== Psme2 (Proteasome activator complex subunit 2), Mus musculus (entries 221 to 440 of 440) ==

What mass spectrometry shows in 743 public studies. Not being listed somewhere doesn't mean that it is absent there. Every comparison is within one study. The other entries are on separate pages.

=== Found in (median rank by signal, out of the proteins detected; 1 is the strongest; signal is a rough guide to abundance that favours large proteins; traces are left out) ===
• colon absorptive progenitor cells | #850 of 1600 (1 study)
• lens fiber cells | #1000 of 2300 (1 study)
• gastruloids | #1500 of 5000 (1 study)
• kidney cortex | #890 of 1700 (2 studies, 650 to 1100)
• visceral adipose tissue | #1700 of 6300 (2 studies, 1200 to 2200)
• cortical GFP-negative cells | #1400 of 3900 (2 studies, 940 to 1800)
• pancreatic beta cells | #1100 of 2700 (2 studies, 380 to 1900)
• CLU177 cells | #1400 of 4100 (1 study)
• rectus femoris muscle | #1100 of 2700 (1 study)
• pancreatic cancer cells | #1900 of 7100 (1 study)
• hippocampal neurons | #1900 of 7300 (2 studies, 1300 to 2500)
• skeletal muscle | #1400 of 3700 (10 studies, middle half 1200 to 1600)
• mesangial cells | #1300 of 3500 (1 study)
• lacrimal gland | #880 of 1500 (1 study)
• B16-F10 cells | #2000 of 7400 (1 study)
• cerebral microvessels | #1100 of 2300 (1 study)
• large intestine | #2000 of 7300 (1 study)
• cortical astrocytes | #1900 of 6500 (1 study)
• NIH-3T3 cells | #1700 of 5300 (6 studies, 580 to 3100)
• gonadal adipose tissue | #1900 of 6400 (1 study)
• LLC cells | #1800 of 5500 (1 study)
• cortex | #1800 of 5400 (2 studies, 1100 to 2400)
• diaphragm | #1900 of 6100 (1 study)
• embryo | #1800 of 5700 (1 study)
• muscle | #1400 of 3500 (1 study)
• MPC3 cells | #1200 of 2500 (1 study)
• cancer-associated fibroblasts | #1800 of 5500 (1 study)
• inhibitory forebrain neurons | #1500 of 3800 (1 study)
• brainstem | #1700 of 5000 (2 studies, 1000 to 2400)
• E0771 cells | #1900 of 6000 (1 study)
• sperm | #1600 of 4200 (3 studies, 900 to 1900)
• skeletal muscle fibers | #1000 of 1800 (1 study)
• neuroblastoma tumor | #2200 of 8200 (2 studies, 1900 to 2600)
• lymph node fibroblastic reticular cells | #1300 of 2800 (1 study)
• pancreatic cancer organoids | #1800 of 5100 (1 study)
• subcutaneous white adipose tissue | #2000 of 6100 (3 studies, 630 to 2100)
• lung tumor-derived cells | #1200 of 2000 (1 study)
• spinal cord stem cell cultures | #1900 of 4900 (1 study)
• spinal cord neural stem cells | #2000 of 5400 (1 study)
• cortical neurons | #2000 of 5200 (8 studies, middle half 1400 to 2100)
• B16 cells | #2100 of 5600 (1 study)
• neocortex | #2000 of 5100 (1 study)
• cerebrospinal fluid | #1200 of 1900 (3 studies, 790 to 1500)
• hippocampal slice culture | #1200 of 1800 (1 study)
• tenocytes | #2200 of 6200 (1 study)
• renal proximal tubule cells | #1300 of 2000 (1 study)
• cortical thymic epithelial cells | #1600 of 2900 (1 study)
• superior mesenteric artery | #1400 of 2400 (1 study)
• primary myoblasts | #2100 of 5000 (2 studies, 1600 to 2600)
• MIN6 cells | #2200 of 5600 (2 studies, 1600 to 2800)
• gastrocnemius muscle | #1700 of 3400 (5 studies, 600 to 1900)
• liver-recruited macrophages | #2000 of 4600 (1 study)
• retina | #2100 of 4800 (5 studies, 1700 to 2400)
• embryonic stem cells | #2200 of 5200 (20 studies, middle half 1400 to 2600)
• muscle stem cells | #2300 of 5900 (2 studies, 1500 to 3200)
• head | #2300 of 5800 (1 study)
• dentate gyrus granule cell layer | #1900 of 3700 (1 study)
• medial prefrontal cortex | #1500 of 2400 (1 study)
• hypothalamus | #2500 of 6300 (6 studies, 1500 to 4200)
• retinal progenitor cells | #2200 of 4700 (1 study)
• aortic root | #1600 of 2400 (1 study)
• hippocampus | #2200 of 4800 (25 studies, middle half 1800 to 2900)
• astrocytes | #2600 of 6800 (2 studies, 1800 to 3400)
• quadriceps muscle | #2200 of 4700 (2 studies, 2100 to 2200)
• muscle satellite cells | #1700 of 2700 (1 study)
• tail tendon | #1600 of 2300 (1 study)
• neural retina | #2600 of 6200 (2 studies, 2400 to 2700)
• CGR8 cells | #2500 of 6000 (1 study)
• C2C12 cells | #2500 of 6100 (2 studies, 1100 to 4000)
• brain | #2500 of 5800 (31 studies, middle half 2000 to 3000)
• hippocampal CA pyramidal cell layer | #2100 of 3800 (1 study)
• Pfa1 cells | #2200 of 4100 (1 study)
• forebrain excitatory neurons | #2400 of 4700 (1 study)
• round spermatids | #2700 of 6100 (2 studies, 2500 to 2900)
• 3T3-L1 adipocytes | #1900 of 3000 (1 study)
• lineage-negative bone marrow cells | #2300 of 4000 (1 study)
• prefrontal cortex | #2600 of 5100 (3 studies, 1600 to 4400)
• cerebral cortex | #2800 of 5600 (12 studies, middle half 2300 to 3400)
• cultured hippocampal neurons | #2500 of 4400 (1 study)
• cerebellum | #3000 of 6300 (6 studies, 1500 to 3400)
• striatum | #3000 of 6100 (6 studies, 1000 to 5600)
• corpus callosum | #2800 of 5100 (2 studies, 2700 to 2900)
• nucleus accumbens | #2900 of 5400 (1 study)
• induced regulatory T cells | #2500 of 3800 (1 study)
• NCU10K cells | #2500 of 3600 (1 study)
• thalamus | #4000 of 8800 (1 study)

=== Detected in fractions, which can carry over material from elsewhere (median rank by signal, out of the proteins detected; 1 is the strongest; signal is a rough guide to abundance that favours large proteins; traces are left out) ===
• brain microvessels, microvascular fragments | #390 of 9100 (1 study)
• bone marrow, cytoplasm | #370 of 7300 (1 study)
• pancreatic cancer cells, culture medium | #250 of 2800 (1 study)
• bone marrow neutrophils, neutrophil extracellular traps (Mus musculus with SFTS virus) | #350 of 4200 (1 study)
• T cells, extracellular vesicles | #140 of 620 (1 study)
• bone marrow neutrophils, neutrophil extracellular traps | #390 of 4600 (1 study)
• T-cell blasts, exosomes | #350 of 3100 (1 study)
• cytotoxic T cells, culture medium | #210 of 1000 (1 study)
• liver, cytoplasm | #550 of 6600 (1 study)
• cortical cultures, culture medium (Mus musculus with Human alphaherpesvirus 1) | #350 of 2600 (1 study)
• cytotoxic T cells, extracellular vesicles | #170 of 590 (1 study)
• mesothelial cells, cytosol | #450 of 4200 (1 study)
• gonadal white adipocytes, culture medium | #590 of 6900 (1 study)
• cortical cultures, culture medium | #440 of 2500 (1 study)
• embryonic stem cells, nucleus | #570 of 4200 (1 study)
• stem cells, chromatin | #600 of 4300 (1 study)
• lung, nuclear extract | #790 of 7400 (1 study)
• embryonic stem cells, chromatin | #860 of 7900 (1 study)
• cortical neurons, membranes | #440 of 1900 (1 study)
• hepatic stellate cells, cytosol | #580 of 3100 (1 study)
• small intestinal epithelial cells, cytosol | #810 of 4900 (1 study)
• T-cell blasts, T-cell immunological synaptosomes | #680 of 3300 (1 study)
• primary hepatocytes, culture medium | #650 of 2900 (1 study)
• primary myoblasts, cytoplasm | #790 of 3800 (1 study)
• liver, post-nuclear supernatant | #800 of 3800 (1 study)
• hippocampus, cytosol | #1200 of 7800 (1 study)
• cortical neuron neurites, neurites | #900 of 4500 (1 study)
• cortical neuron soma, soma | #1000 of 5800 (1 study)
• bone marrow, membranes | #1300 of 8500 (1 study)
• astrocytes, culture medium | #850 of 3400 (1 study)
• iKras PDAC cells, OOPS organic phase | #760 of 2600 (1 study)
• cerebral cortex, cytosol | #1500 of 8200 (1 study)
• liver, membranes | #990 of 3500 (1 study)
• lung, extracellular vesicles | #1000 of 3600 (1 study)
• liver, nuclear extract | #1400 of 6500 (1 study)
• kidney, nuclear extract | #1600 of 7200 (1 study)
• cerebral cortex, synaptosomes | #2300 of 8100 (1 study)

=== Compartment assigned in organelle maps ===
• proteasome | kidney, liver, tibialis anterior muscle, E14TG2a cells
• cytosol | RAW264.7 cells

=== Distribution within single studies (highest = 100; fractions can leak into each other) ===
• liver 100, kidney 36, brain 19
• spleen 100, thymus 36, lung 33, kidney 1
• cultured microglia 100, microglia 83, BV-2 cells 37
• liver 100, kidney 38, brain 21
• small intestine 100, lung 68, spleen 64, bone marrow 50, down to brain 13
• sciatic nerve 100, paw skin 84, dorsal root ganglion 38, dorsal spinal cord 18
• fractions of neural stem cells: cytosol 100, whole 56, nucleus 13
• septum 100, hippocampus 95, striatum 82, olfactory bulb 73, down to cerebellum 43
• fractions of 4T1 cells: 2800 g pellet 100, large extracellular vesicles 98, blebbisomes 47, small extracellular vesicles 27, down to motile vesicles 14

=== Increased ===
• secreted proteins in concentrated culture supernatant of mouse 9091 pancreatic cancer cells; trametinib plus nintedanib (3 days) vs untreated: 2.1-fold (n=3)
• B cells purified from lymph nodes of adult C57BL/6 mice; anti-IgM + anti-CD40 (40 h) vs naive: 1.5-fold (n=3)
• single pre-implantation mouse embryos; mTOR inhibitor (5 days) vs normal E4.5: 3.1-fold (n=4)
• blood plasma of C57BL/6 (Black) mice; 5 days after Trypanosoma brucei brucei infection vs before infection, in control Black mice: 3.6-fold (n=4)
• blood plasma of haptoglobin-knockout mice; 5 days after Trypanosoma brucei brucei infection vs before infection, in haptoglobin-knockout mice: 3.6-fold (n=4)
• blood plasma of C57BL/6 (Black) mice; 12 days after Trypanosoma brucei brucei infection vs before infection, in control Black mice: 3.4-fold (n=3)
• bone marrow-derived macrophages from mice; LPS (24 h) vs untreated, wild type: 1.7-fold (n=3)
• bone marrow-derived macrophages from mice; LPS (48 h) vs untreated, wild type: 2-fold (n=3)
• conditioned medium (secretome) of cultured wild-type mouse bone marrow-derived macrophages; M1 polarisation vs M0, wild-type macrophages: 1.7-fold (n=4)
• conditioned medium (secretome) of cultured c-Rel knockout mouse bone marrow-derived macrophages; M1 polarisation vs M0, c-Rel knockout macrophages: 1.9-fold (n=4)
• bone marrow-derived macrophages differentiated in vitro with M-CSF from C57BL/6J mice; LPS (10 ng/ml, 24 h) vs untreated: 1.7-fold (n=4)
• sorted CD45-intermediate B220-intermediate IgM-negative pro- and pre-B cell precursors from bone marrow of mice; leukemia with homozygous mutant IL7R vs control pro/pre-B cells: 1.7-fold (n=3)
• CD8 T cells sorted from lymph nodes of P14 TCR-transgenic mice after in vitro peptide stimulation; PD184352 (2 uM) vs no inhibitor, both GP33-stimulated for 24 h: 1.5-fold (n=3)
• corpus callosum of mice; lysolecithin lesion at 7 dpi vs no injection: 2.8-fold (n=4)
• corpus callosum of mice; lysolecithin lesion at 14 dpi vs no injection: 3.7-fold (n=5)
• mouse embryonic stem cells (E14TG2a) differentiated towards epiblast-like cells; 48 h of epiblast-like cell induction vs untreated: 1.5-fold (n=4)
• mouse embryonic stem cells (E14TG2a) differentiated towards epiblast-like cells; 72 h of epiblast-like cell induction vs untreated: 1.6-fold (n=4)
• female 1.8 XX mouse embryonic stem cells; XO vs XX wild type: 1.6-fold (n=6)
• epiblast-like cells differentiated for 48 h from mouse J1 embryonic stem cells vs naive mouse J1 embryonic stem cells cultured in 2i/LIF; epiblast-like cells (48 h differentiation) vs naive embryonic stem cells, both wild type: 1.6-fold (n=3)
• mouse EPP2 pancreatic cancer cells with doxycycline-induced Cas9; 50 nM rapamycin (40 h) vs DMSO in Ctu1 knockout cells: 1.7-fold (n=5)
• mouse embryonic stem cell-derived gastruloids; 48 h vs 0 h: 2.8-fold (n=3)
• immortalized adult-derived mouse microglial (IMG) cells; LPS (24 h) vs untreated, in wild type cells: 2-fold (n=3)
• immortalized bone-marrow-derived macrophages from mice; Pam3CSK4 priming then transfected Kdo2-lipid A vs untreated: 1.8-fold (n=3)
• mini-gut organoids grown from mouse Lgr5+ intestinal stem cells in Matrigel; differentiated enterocyte-like state (Wnt inhibition with IWP-2) vs crypt-like state (Wnt stimulation with CHIR99021): 2-fold (n=3)
• mini-gut organoids grown in Matrigel from mouse Lgr5+ intestinal stem cells; differentiated (Wnt inhibition, IWP-2) vs crypt-like (Wnt stimulation, CHIR99021): 2-fold (n=3)
• kidney of adult mice; unilateral ureteral obstruction vs sham operation: 16-fold (n=5)
• kidney of mice with hepatocyte-specific Uox deletion and control mice; liver-specific Uox knockout vs control: 1.6-fold (n=6)
• livers of 5-week-old HyD-LIR flox/flox mice; hepatocyte-specific HyD-LIR-Venus expression (Alb-Cre) vs HyD-LIR flox/flox control without Cre: 1.8-fold
• liver of male C57BL/6 mice; NPLC0393 vs no NPLC0393, both with CCl4: 1.4-fold (n=3)
• cytoplasmic fraction of livers from 3-month-old C57BL/6 mice; hepatocyte-specific Atg7 knockout vs control: 2.6-fold
• cytoplasmic fraction of livers from 3-month-old C57BL/6 mice; hepatocyte Atg7 knockout with p62 S351A vs control: 1.8-fold
• mouse macrophages in culture; Neisseria OMVs (50 µg/mL, 24 h) vs PBS: 2.3-fold (n=3)
• macrophages differentiated in culture from mouse Hoxb8 progenitors with M-CSF; LPS (100 ng/ml, 24 h) vs untrained: 2.1-fold (n=4)
• macrophages differentiated in culture from mouse Hoxb8 progenitors with M-CSF; poly(I:C) (10 µg/ml, 24 h) vs untrained: 2.6-fold (n=4)
• mouse NIH-3T3 fibroblasts; valinomycin vs vehicle: quantified only in Valinomycin (n=3)
• phagosomes isolated from RAW264.7 mouse macrophages; IFN-γ activation vs resting: 4.1-fold (n=3)
• neural retina of mice; AdipoR1 knockout vs wild type: quantified only in AdipoR1 KO retina (n=6)
• spleen of C57BL/6J mice; 4 weeks vs 1 week of age: 1.9-fold (n=10)
• superior mesenteric artery of 14-week-old mice; smooth muscle-specific LRP1 knockout vs wild type: 3.6-fold (n=4)
• testis of 11-month-old male mice; human aromatase overexpression (AROM+) vs wild type: 1.8-fold (n=3)
• testes of adult mice; Mov10l1 conditional knockout vs littermate control: 1.8-fold (n=5)

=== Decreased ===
• brain of C57BL/6J mice; 4 weeks vs 1 week of age: 2.5-fold (n=9)
• brown adipose tissue of mice; 12 weeks high-fat diet vs chow diet, in wild type: 1.4-fold (n=4)
• EpCAM+ colonic epithelial cells sorted from distal colon of C57BL/6 mice; wild-type C. rodentium-attached cells (6 dpi) vs uninfected: 1.6-fold (n=3)
• EpCAM+ colonic epithelial cells sorted from distal colon of C57BL/6 mice; CRM12 C. rodentium-attached cells (6 dpi) vs uninfected: 1.7-fold (n=3)
• mouse embryonic fibroblasts and early iPSC colonies during reprogramming with Yamanaka factors; CYLD-deficient vs wild-type, day 4 of reprogramming: 2-fold (n=3)
• mouse E14Tg2a embryonic stem cells; 2iL to serum/LIF for 1 day vs 2iL: 3-fold (n=3)
• mouse E14Tg2a embryonic stem cells; 2iL to serum/LIF for 3 days vs 2iL: 1.9-fold (n=3)
• epididymal visceral white adipose tissue of mice; 4 weeks high-fat diet then 4 weeks chow vs 8 weeks regular chow: 1.6-fold (n=5)
• heart of young mice; cardiac-specific Cox10 knockout vs wild type: 1.4-fold (n=5)
• mouse HL-1 cardiomyocyte cells; hypoxia (10% O2) 48 h vs normoxia: 1.7-fold (n=3)
• RNA-crosslinked protein interface fraction (OOPS) of mouse iKras pancreatic ductal adenocarcinoma cells; Kras G12D induction (doxycycline 24 h) vs uninduced: 1.5-fold (n=6)
• immortalized mouse macrophages (wild type); LPS (6 h) vs untreated: 1.7-fold (n=3)
• liver of C57BL/6N-background mice; Apc/Smad4 intestinal cancer cachexia vs wild-type littermates, females: 1.3-fold (n=2)
• cytoplasmic fraction of livers from 3-month-old C57BL/6 mice; p62 T352A knock-in vs p62 wild type, both with hepatocyte Atg7 knockout: 1.9-fold
• mouse embryonic fibroblast (MEF) cells; osmotic stress (sucrose 450 mosm/L, 24 h) vs control medium, both mock transfected: 2.3-fold (n=5)
• mouse embryonic fibroblast (MEF) cells; osmotic stress (sucrose 450 mosm/L, 24 h) vs control medium, both Bpgm knockdown: 2-fold (n=5)
• oocytes isolated from mouse ovaries; postnatal day 5 vs day 2: 3.6-fold (n=6)
• flow-sorted splenic CD4+ T cells from Plasmodium chabaudi-infected mice at day 6 of infection; activated (CD11a-positive) vs control (CD11a-negative) CD4+ T cells, in P2rx7 knockout mice: 2-fold (n=3)

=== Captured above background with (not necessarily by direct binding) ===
• Strep-Tactin pull-downs from short-term expanded primary CD4+ T cells of mice; CD5-OST pull-down vs wild-type control pull-down, anti-CD3 and anti-CD4 stimulation for 300 s: 2.9-fold (n=3)
• acyl-biotin exchange pull-downs from immortalized mouse bone marrow-derived macrophages; hydroxylamine-treated vs no-hydroxylamine control, untreated cells: 2.6-fold (n=3)
• acyl-biotin exchange pull-downs from immortalized mouse bone marrow-derived macrophages; hydroxylamine-treated vs no-hydroxylamine control, LPS-stimulated cells: 2.9-fold (n=3)

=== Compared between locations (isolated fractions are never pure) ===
• extracellular vesicles from mouse 4T1 breast cancer cells; MoVes vs small EVs: 1.7-fold lower (n=3)
• extracellular vesicles from mouse 4T1 breast cancer cells; MoVes vs large EVs: 7.6-fold lower (n=3)
• Mus musculus; brain capillary fraction vs whole brain lysate: 3.3-fold lower (n=4)
• Mus musculus; isolated brain endothelial cells vs full brain tissue: 1.7-fold higher (n=4)
• Mus musculus; cTECs vs mTECs: 2.4-fold lower (n=3)
• Mus musculus; dorsal spinal cord vs dorsal root ganglia: 2.1-fold lower (n=6)
• fractions of E14 mouse embryonic stem cells; nuclear extract vs cytosolic fraction: 6.8-fold lower (n=2)
• FACS-sorted cells from mouse embryonic stem cell-derived gastruloids; BFP-positive vs reporter-negative cells: 1.5-fold higher (n=3)
• FACS-sorted cells from mouse embryonic stem cell-derived gastruloids; GFP-positive vs reporter-negative cells: 2.1-fold higher (n=3)
• FACS-sorted cells from mouse embryonic stem cell-derived gastruloids; RFP-positive vs reporter-negative cells: 1.6-fold higher (n=3)
• Mus musculus; kidney vs brain: 1.9-fold higher (n=2)
• Mus musculus; kidney vs brain: 1.7-fold higher (n=2)
• Mus musculus nuclear extract; kidney vs liver, ZT10: 2.4-fold lower (n=3)
• Mus musculus; liver vs brain: 5.3-fold higher (n=2)
• Mus musculus; liver vs brain: 4.7-fold higher (n=2)
• Mus musculus; lung vs kidney: 23-fold higher (n=3)
• Mus musculus membranes; lung vs liver: 2.4-fold higher (n=3)
• mouse neural stem cells; nucleus vs whole cell input: 4.3-fold lower (n=4)
• mouse neural stem cells; nucleus vs cytosol: 7.8-fold lower (n=4)
• Mus musculus; epithelial cell-enriched fraction vs whole jejunum tissue: 1.8-fold lower (n=9)
• Mus musculus T-cell blasts; exosomes vs parental cell lysate: 2.9-fold higher (n=3)
• Mus musculus; thymus vs spleen: 3.1-fold lower (n=3)

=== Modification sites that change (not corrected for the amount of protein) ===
• S10 phosphorylation (P97372): mouse NMuMG mammary epithelial cells stably expressing the indicated construct; Fgfr2 lacking exon 18 overexpression vs GFP: 1.8-fold lower (n=4)
• S10 phosphorylation (P97372): mouse NMuMG mammary epithelial cells stably expressing the indicated construct; Fgfr2 lacking exon 18 vs full-length Fgfr2: 1.6-fold lower (n=4)